**ATP synthase subunit beta (atpD), Clostridioides difficile**

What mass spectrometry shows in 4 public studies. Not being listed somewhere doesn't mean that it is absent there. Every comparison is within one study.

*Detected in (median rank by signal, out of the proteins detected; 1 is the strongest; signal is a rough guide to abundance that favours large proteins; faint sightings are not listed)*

- cultured cells (Clostridioides difficile with Agathobacter rectalis)	rank 68 of 1700 (1 study)
- cultured cells	rank 120 of 1600 (3 studies, 84 to 130)

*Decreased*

- spores vs vegetative cells, in spores of Clostridioides difficile 630 vs vegetative cells of Clostridioides difficile 630 grown in culture: 1.7× (n=3)